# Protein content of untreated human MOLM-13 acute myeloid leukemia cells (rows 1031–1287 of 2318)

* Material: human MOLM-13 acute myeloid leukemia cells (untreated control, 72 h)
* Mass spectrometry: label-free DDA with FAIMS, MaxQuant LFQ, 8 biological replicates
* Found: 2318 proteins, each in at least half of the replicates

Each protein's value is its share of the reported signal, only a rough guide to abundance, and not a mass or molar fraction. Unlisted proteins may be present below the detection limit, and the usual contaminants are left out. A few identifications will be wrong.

NDUFA10 (NADH dehydrogenase [ubiquinone] 1 alpha subcomplex subunit 10, mitochondrial): 0.015%; SGTA (Small glutamine-rich tetratricopeptide repeat-containing protein alpha): 0.015%, found in 7 of 8; DCTN2 (Dynactin subunit 2): 0.015%, found in 7 of 8; SUN2 (SUN domain-containing protein 2): 0.015%; SMARCA2 (SWI/SNF-related matrix-associated actin-dependent regulator of chromatin subfamily A member 2): 0.015%; MKI67 (Proliferation marker protein Ki-67): 0.015%; SRI (Sorcin): 0.015%, found in 7 of 8; PKN1 (Serine/threonine-protein kinase N1): 0.015%; SMARCA5 (SWI/SNF-related matrix-associated actin-dependent regulator of chromatin subfamily A member 5): 0.015%; CTCF (Transcriptional repressor CTCF): 0.015%, found in 6 of 8; HK2 (Hexokinase-2): 0.015%; UMPS (Uridine 5'-monophosphate synthase): 0.015%; IDH3A (Isocitrate dehydrogenase [NAD] subunit alpha, mitochondrial): 0.015%, found in 7 of 8; XPNPEP1 (Xaa-Pro aminopeptidase 1): 0.015%, found in 7 of 8; PSMD6 (26S proteasome non-ATPase regulatory subunit 6): 0.015%; SUPT6H (Transcription elongation factor SPT6): 0.015%; CHLSN (Protein cholesin): 0.015%, found in 7 of 8; GAK (Cyclin-G-associated kinase): 0.015%; MAP2K2 (Dual specificity mitogen-activated protein kinase kinase 2): 0.015%, found in 7 of 8; BRIX1 (Ribosome biogenesis protein BRX1 homolog): 0.015%, found in 7 of 8; MICAL1 ([F-actin]-monooxygenase MICAL1): 0.015%.
RNASEH2C (Ribonuclease H2 subunit C): 0.015%; UBQLN4 (Ubiquilin-4): 0.015%, found in 6 of 8; DDX20 (Probable ATP-dependent RNA helicase DDX20): 0.015%; VPS35 (Vacuolar protein sorting-associated protein 35): 0.015%; CCDC124 (Coiled-coil domain-containing protein 124): 0.015%, found in 5 of 8; USP24 (Ubiquitin carboxyl-terminal hydrolase 24): 0.015%; CARS1 (Cysteine--tRNA ligase, cytoplasmic): 0.015%; TONSL (Tonsoku-like protein): 0.015%; RPUSD2 (Pseudouridylate synthase RPUSD2): 0.015%; STAT1 (Signal transducer and activator of transcription 1-alpha/beta): 0.015%; MAT2B (Methionine adenosyltransferase 2 subunit beta): 0.015%, found in 7 of 8; CYFIP1 (Cytoplasmic FMR1-interacting protein 1): 0.015%; TST (Thiosulfate sulfurtransferase): 0.015%, found in 7 of 8; KPNA2 (Importin subunit alpha-1): 0.015%, found in 7 of 8; USP7 (Ubiquitin carboxyl-terminal hydrolase 7): 0.015%; ANXA5 (Annexin A5): 0.015%; COPG1 (Coatomer subunit gamma-1): 0.015%; TFCP2 (Alpha-globin transcription factor CP2): 0.015%; PPAT (Amidophosphoribosyltransferase): 0.015%, found in 7 of 8; TUBA4A (Tubulin alpha-4A chain): 0.015%; LYAR (Cell growth-regulating nucleolar protein): 0.015%, found in 7 of 8.
SEC63 (Translocation protein SEC63 homolog): 0.014%; RANBP2 (E3 SUMO-protein ligase RanBP2): 0.014%; CKAP5 (Cytoskeleton-associated protein 5): 0.014%; ESYT2 (Extended synaptotagmin-2): 0.014%; SAFB (Scaffold attachment factor B1): 0.014%; DNMT1 (DNA (cytosine-5)-methyltransferase 1): 0.014%; DNPEP (Aspartyl aminopeptidase): 0.014%, found in 7 of 8; VAMP8 (Vesicle-associated membrane protein 8): 0.014%, found in 5 of 8; NT5C (5'(3')-deoxyribonucleotidase, cytosolic type): 0.014%, found in 7 of 8; ZNF326 (DBIRD complex subunit ZNF326): 0.014%; FTSJ3 (pre-rRNA 2'-O-ribose RNA methyltransferase FTSJ3): 0.014%, found in 7 of 8; CRKL (Crk-like protein): 0.014%; TUBGCP3 (Gamma-tubulin complex component 3): 0.014%; ACY1 (Aminoacylase-1): 0.014%; IMPA1 (Inositol monophosphatase 1): 0.014%; SRPRB (Signal recognition particle receptor subunit beta): 0.014%; WAS (Actin nucleation-promoting factor WAS): 0.014%, found in 6 of 8; UBR5 (E3 ubiquitin-protein ligase UBR5): 0.014%; TBL3 (Transducin beta-like protein 3): 0.014%; KBTBD11 (Kelch repeat and BTB domain-containing protein 11): 0.014%; SNRNP40 (U5 small nuclear ribonucleoprotein 40 kDa protein): 0.014%.
SNRPD2 (Small nuclear ribonucleoprotein Sm D2): 0.014%, found in 6 of 8; SNRPA1 (U2 small nuclear ribonucleoprotein A'): 0.014%; RSL1D1 (Ribosomal L1 domain-containing protein 1): 0.014%; ITPA (Inosine triphosphate pyrophosphatase): 0.014%; ARL8B (ADP-ribosylation factor-like protein 8B): 0.014%, found in 6 of 8; RELA (Transcription factor p65): 0.014%; PMPCB (Mitochondrial-processing peptidase subunit beta): 0.014%; TNPO2 (Transportin-2): 0.014%, found in 7 of 8; DNAJB1 (DnaJ homolog subfamily B member 1): 0.014%, found in 7 of 8; GTF2F1 (General transcription factor IIF subunit 1): 0.014%; ME2 (NAD-dependent malic enzyme, mitochondrial): 0.014%, found in 7 of 8; MRE11 (Double-strand break repair protein MRE11): 0.014%; RPL23A (Large ribosomal subunit protein uL23): 0.014%, found in 5 of 8; MRPL17 (Large ribosomal subunit protein bL17m): 0.014%; CPSF3 (Cleavage and polyadenylation specificity factor subunit 3): 0.014%; LGALS9 (Galectin-9): 0.014%; MRPS34 (Small ribosomal subunit protein mS34): 0.014%, found in 7 of 8; RBM42 (RNA-binding protein 42): 0.014%, found in 7 of 8; CPSF6 (Cleavage and polyadenylation specificity factor subunit 6): 0.014%, found in 7 of 8; PAFAH1B1 (Platelet-activating factor acetylhydrolase IB subunit beta): 0.014%; HEATR1 (HEAT repeat-containing protein 1): 0.014%.
CPSF7 (Cleavage and polyadenylation specificity factor subunit 7): 0.014%, found in 4 of 8; SNAPIN (SNARE-associated protein Snapin): 0.014%, found in 5 of 8; CISD2 (CDGSH iron-sulfur domain-containing protein 2): 0.014%, found in 6 of 8; DCTN1 (Dynactin subunit 1): 0.014%; RTRAF (RNA transcription, translation and transport factor protein): 0.014%; ARID1A (AT-rich interactive domain-containing protein 1A): 0.014%; POLR2A (DNA-directed RNA polymerase II subunit RPB1): 0.014%; RALY (RNA-binding protein Raly): 0.014%, found in 5 of 8; GIT2 (ARF GTPase-activating protein GIT2): 0.013%; NUDT16L1 (Tudor-interacting repair regulator protein): 0.013%; LRRFIP1 (Leucine-rich repeat flightless-interacting protein 1): 0.013%, found in 7 of 8; AASDHPPT (L-aminoadipate-semialdehyde dehydrogenase-phosphopantetheinyl transferase): 0.013%, found in 7 of 8; SLC1A4 (Neutral amino acid transporter A): 0.013%; STRAP (Serine-threonine kinase receptor-associated protein): 0.013%, found in 7 of 8; FAF2 (FAS-associated factor 2): 0.013%; PPP6R3 (Serine/threonine-protein phosphatase 6 regulatory subunit 3): 0.013%, found in 7 of 8; GGCT (Gamma-glutamylcyclotransferase): 0.013%, found in 6 of 8; NUP205 (Nuclear pore complex protein Nup205): 0.013%; ATP6V1G1 (V-type proton ATPase subunit G 1): 0.013%, found in 5 of 8; CYB5R3 (NADH-cytochrome b5 reductase 3): 0.013%; SLC7A5 (Large neutral amino acids transporter small subunit 1): 0.013%, found in 5 of 8.
IK (Protein Red): 0.013%, found in 4 of 8; USP14 (Ubiquitin carboxyl-terminal hydrolase 14): 0.013%; TOMM40 (Mitochondrial import receptor subunit TOM40 homolog): 0.013%, found in 4 of 8; CTSZ (Cathepsin Z): 0.013%, found in 6 of 8; NCAPH (Condensin complex subunit 2): 0.013%; GAA (Lysosomal alpha-glucosidase): 0.013%; ELP3 (Elongator complex protein 3): 0.013%; CCAR1 (Cell division cycle and apoptosis regulator protein 1): 0.013%; DBN1 (Drebrin): 0.013%, found in 7 of 8; DOCK2 (Dedicator of cytokinesis protein 2): 0.013%; WDR55 (WD repeat-containing protein 55): 0.013%; DHX38 (Pre-mRNA-splicing factor ATP-dependent RNA helicase PRP16): 0.013%, found in 7 of 8; ERO1A (ERO1-like protein alpha): 0.013%; DCXR (L-xylulose reductase): 0.013%, found in 5 of 8; STING1 (Stimulator of interferon genes protein): 0.013%; PRPF31 (U4/U6 small nuclear ribonucleoprotein Prp31): 0.013%, found in 6 of 8; MRPL37 (Large ribosomal subunit protein mL37): 0.013%; DEF6 (Differentially expressed in FDCP 6 homolog): 0.013%, found in 7 of 8; PTCD3 (Small ribosomal subunit protein mS39): 0.013%; GEMIN5 (Gem-associated protein 5): 0.013%; LY75 (Lymphocyte antigen 75): 0.013%.
SFXN1 (Sideroflexin-1): 0.013%; GMIP (GEM-interacting protein): 0.013%; GIGYF2 (GRB10-interacting GYF protein 2): 0.013%; NMT1 (Glycylpeptide N-tetradecanoyltransferase 1): 0.013%; PYCR1 (Pyrroline-5-carboxylate reductase 1, mitochondrial): 0.013%; BCCIP (BRCA2 and CDKN1A-interacting protein): 0.013%, found in 5 of 8; NUP85 (Nuclear pore complex protein Nup85): 0.012%; PPP1R12A (Protein phosphatase 1 regulatory subunit 12A): 0.012%, found in 7 of 8; PRPF6 (Pre-mRNA-processing factor 6): 0.012%; LZTFL1 (Leucine zipper transcription factor-like protein 1): 0.012%, found in 4 of 8; SOD2 (Superoxide dismutase [Mn], mitochondrial): 0.012%, found in 5 of 8; PTPN1 (Tyrosine-protein phosphatase non-receptor type 1): 0.012%, found in 4 of 8; DHX37 (Probable ATP-dependent RNA helicase DHX37): 0.012%, found in 6 of 8; SAMM50 (Sorting and assembly machinery component 50 homolog): 0.012%; ACAT2 (Acetyl-CoA acetyltransferase, cytosolic): 0.012%, found in 4 of 8; ECHDC1 (Ethylmalonyl-CoA decarboxylase): 0.012%, found in 6 of 8; POLDIP2 (Polymerase delta-interacting protein 2): 0.012%; DYNC1LI1 (Cytoplasmic dynein 1 light intermediate chain 1): 0.012%; SMC1A (Structural maintenance of chromosomes protein 1A): 0.012%; MRTO4 (mRNA turnover protein 4 homolog): 0.012%, found in 5 of 8; POFUT1 (GDP-fucose protein O-fucosyltransferase 1): 0.012%.
OXCT1 (Succinyl-CoA:3-ketoacid coenzyme A transferase 1, mitochondrial): 0.012%; DHODH (Dihydroorotate dehydrogenase (quinone), mitochondrial): 0.012%, found in 7 of 8; WDR43 (WD repeat-containing protein 43): 0.012%; SDHB (Succinate dehydrogenase [ubiquinone] iron-sulfur subunit, mitochondrial): 0.012%; PSME4 (Proteasome activator complex subunit 4): 0.012%; MRPL38 (Large ribosomal subunit protein mL38): 0.012%, found in 7 of 8; IDH3B (Isocitrate dehydrogenase [NAD] subunit beta, mitochondrial): 0.012%, found in 6 of 8; ACOT8 (Acyl-coenzyme A thioesterase 8): 0.012%; TSN (Translin): 0.012%, found in 7 of 8; KIF5B (Kinesin-1 heavy chain): 0.012%; UGP2 (UTP--glucose-1-phosphate uridylyltransferase): 0.012%, found in 5 of 8; SMARCC1 (SWI/SNF complex subunit SMARCC1): 0.012%; SLC7A1 (High affinity cationic amino acid transporter 1): 0.012%, found in 5 of 8; NPEPPS (Puromycin-sensitive aminopeptidase): 0.012%; FUBP3 (Far upstream element-binding protein 3): 0.012%; NDUFB11 (NADH dehydrogenase [ubiquinone] 1 beta subcomplex subunit 11, mitochondrial): 0.012%, found in 5 of 8; EIF2A (Eukaryotic translation initiation factor 2A): 0.012%; GRN (Progranulin): 0.012%, found in 5 of 8; BCS1L (Mitochondrial chaperone BCS1): 0.012%; MAPK14 (Mitogen-activated protein kinase 14): 0.012%; GINS4 (DNA replication complex GINS protein SLD5): 0.012%, found in 6 of 8.
ABHD10 (Palmitoyl-protein thioesterase ABHD10, mitochondrial): 0.012%; USP39 (Ubiquitin carboxyl-terminal hydrolase 39): 0.012%; MRC2 (C-type mannose receptor 2): 0.012%; MYG1 (MYG1 exonuclease): 0.012%; SH3BGRL (Adapter SH3BGRL): 0.012%, found in 7 of 8; ASPSCR1 (Tether containing UBX domain for GLUT4): 0.012%; VRK1 (Serine/threonine-protein kinase VRK1): 0.012%; PLRG1 (Pleiotropic regulator 1): 0.012%; ERAP1 (Endoplasmic reticulum aminopeptidase 1): 0.012%; SMARCE1 (SWI/SNF-related matrix-associated actin-dependent regulator of chromatin subfamily E member 1): 0.012%; GAPVD1 (GTPase-activating protein and VPS9 domain-containing protein 1): 0.012%; MKRN2 (E3 ubiquitin-protein ligase makorin-2): 0.012%, found in 6 of 8; CDV3 (Protein CDV3 homolog): 0.012%, found in 7 of 8; AATF (Protein AATF): 0.012%; PLOD1 (Procollagen-lysine,2-oxoglutarate 5-dioxygenase 1): 0.012%; ELP1 (Elongator complex protein 1): 0.012%; HACD3 (Very-long-chain (3R)-3-hydroxyacyl-CoA dehydratase 3): 0.012%, found in 7 of 8; TIPRL (TIP41-like protein): 0.012%, found in 7 of 8; RNASEH2B (Ribonuclease H2 subunit B): 0.012%, found in 6 of 8; NOC4L (Nucleolar complex protein 4 homolog): 0.011%, found in 7 of 8; PUM1 (Pumilio homolog 1): 0.011%, found in 7 of 8.
SYK (Tyrosine-protein kinase SYK): 0.011%; NUP133 (Nuclear pore complex protein Nup133): 0.011%; RPS6KA1 (Ribosomal protein S6 kinase alpha-1): 0.011%; BYSL (Bystin): 0.011%; LSM7 (U6 snRNA-associated Sm-like protein LSm7): 0.011%, found in 4 of 8; CASP3 (Caspase-3): 0.011%, found in 7 of 8; RAB35 (Ras-related protein Rab-35): 0.011%, found in 4 of 8; OSBPL8 (Oxysterol-binding protein-related protein 8): 0.011%, found in 7 of 8; TRIP12 (E3 ubiquitin-protein ligase TRIP12): 0.011%; MACF1 (Microtubule-actin cross-linking factor 1, isoforms 1/2/3/4/5): 0.011%; TMED9 (Transmembrane emp24 domain-containing protein 9): 0.011%, found in 7 of 8; KHDRBS1 (KH domain-containing, RNA-binding, signal transduction-associated protein 1): 0.011%; POR (NADPH--cytochrome P450 reductase): 0.011%; SEC22B (Vesicle-trafficking protein SEC22b): 0.011%; TIMM13 (Mitochondrial import inner membrane translocase subunit Tim13): 0.011%, found in 6 of 8; CTSB (Cathepsin B): 0.011%, found in 7 of 8; TSR1 (Pre-rRNA-processing protein TSR1 homolog): 0.011%; AGPAT5 (1-acyl-sn-glycerol-3-phosphate acyltransferase epsilon): 0.011%, found in 7 of 8; VPS4B (Vacuolar protein sorting-associated protein 4B): 0.011%, found in 7 of 8; PARVG (Gamma-parvin): 0.011%; NOP9 (Nucleolar protein 9): 0.011%, found in 7 of 8.
ZC3H14 (Zinc finger CCCH domain-containing protein 14): 0.011%, found in 7 of 8; CNDP2 (Cytosolic non-specific dipeptidase): 0.011%; ATP5F1C (ATP synthase F(1) complex subunit gamma, mitochondrial): 0.011%, found in 7 of 8; WDR46 (WD repeat-containing protein 46): 0.011%, found in 7 of 8; FES (Tyrosine-protein kinase Fes/Fps): 0.011%, found in 7 of 8; PCMT1 (Protein-L-isoaspartate(D-aspartate) O-methyltransferase): 0.011%, found in 7 of 8; ACOX1 (Peroxisomal acyl-coenzyme A oxidase 1): 0.011%, found in 6 of 8; RAE1 (mRNA export factor RAE1): 0.011%, found in 7 of 8; AQR (RNA helicase aquarius): 0.011%; RASA3 (Ras GTPase-activating protein 3): 0.011%; SEC31A (Protein transport protein Sec31A): 0.011%; RECQL4 (ATP-dependent DNA helicase Q4): 0.011%; LAS1L (Ribosomal biogenesis protein LAS1L): 0.011%; ELF1 (ETS-related transcription factor Elf-1): 0.011%; ADGRE5 (Adhesion G protein-coupled receptor E5): 0.011%; TUBGCP2 (Gamma-tubulin complex component 2): 0.011%; THOC2 (THO complex subunit 2): 0.011%; WDR12 (Ribosome biogenesis protein WDR12): 0.011%; SEPTIN6 (Septin-6): 0.011%, found in 6 of 8; RRBP1 (Ribosome-binding protein 1): 0.011%; ECPAS (Proteasome adapter and scaffold protein ECM29): 0.011%.
CFD (Complement factor D): 0.011%, found in 6 of 8; AIFM1 (Apoptosis-inducing factor 1, mitochondrial): 0.011%, found in 7 of 8; ACAA2 (3-ketoacyl-CoA thiolase, mitochondrial): 0.011%, found in 7 of 8; MRPS30 (Large ribosomal subunit protein mL65): 0.011%, found in 4 of 8; RPL11 (Large ribosomal subunit protein uL5): 0.011%, found in 5 of 8; IKBKB (Inhibitor of nuclear factor kappa-B kinase subunit beta): 0.011%; BIRC6 (Dual E2 ubiquitin-conjugating enzyme/E3 ubiquitin-protein ligase BIRC6): 0.011%; OPA1 (Dynamin-like GTPase OPA1, mitochondrial): 0.011%; PAPSS1 (Bifunctional 3'-phosphoadenosine 5'-phosphosulfate synthase 1): 0.011%; PNPO (Pyridoxine-5'-phosphate oxidase): 0.011%, found in 7 of 8; DNTTIP2 (Deoxynucleotidyltransferase terminal-interacting protein 2): 0.011%, found in 7 of 8; RPF2 (Ribosome production factor 2 homolog): 0.01%, found in 6 of 8; ALYREF (THO complex subunit 4): 0.01%; POLD2 (DNA polymerase delta subunit 2): 0.01%; CCDC51 (Mitochondrial potassium channel): 0.01%; ACSL4 (Long-chain-fatty-acid--CoA ligase 4): 0.01%, found in 4 of 8; BCAP31 (B-cell receptor-associated protein 31): 0.01%, found in 5 of 8; TNPO3 (Transportin-3): 0.01%; MRPL24 (Large ribosomal subunit protein uL24m): 0.01%, found in 7 of 8; DDX46 (Probable ATP-dependent RNA helicase DDX46): 0.01%; CHERP (Calcium homeostasis endoplasmic reticulum protein): 0.01%.
IDE (Insulin-degrading enzyme): 0.01%, found in 7 of 8; EIF3J (Eukaryotic translation initiation factor 3 subunit J): 0.01%, found in 6 of 8; MPO (Myeloperoxidase): 0.01%; NUP98 (Nuclear pore complex protein Nup98-Nup96): 0.01%; ADPRS (ADP-ribosylhydrolase ARH3): 0.01%.